**PF3D7_1121100 Uncharacterized protein in Plasmodium falciparum [Q8IIF6]**

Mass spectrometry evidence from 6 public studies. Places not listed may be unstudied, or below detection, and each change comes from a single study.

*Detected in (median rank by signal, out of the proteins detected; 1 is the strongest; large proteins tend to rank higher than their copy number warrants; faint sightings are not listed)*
asexual blood stage (Plasmodium falciparum with Homo sapiens) — no. 780 of 5900 (1 study)
cultured cells (Plasmodium falciparum with Homo sapiens) — no. 590 of 2500 (1 study)
gametocytes — no. 910 of 4300 (1 study)
cultured cells — no. 1000 of 3800 (2 studies, 860 to 1200)

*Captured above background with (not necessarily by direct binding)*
streptavidin pull-downs from Plasmodium falciparum PfPhIL1-BirA-GFP blood-stage parasites vs streptavidin pull-downs from Plasmodium falciparum 3D7 blood-stage parasites | PhIL1-BirA-GFP with biotin vs wild-type 3D7 with biotin | 4.8-fold (n=2)
streptavidin pull-downs from Plasmodium falciparum 3D7-iGP stage III gametocytes grown in human erythrocytes | SPM3-BirA*-GFP pull-down vs parental control pull-down | 2.3-fold (n=3)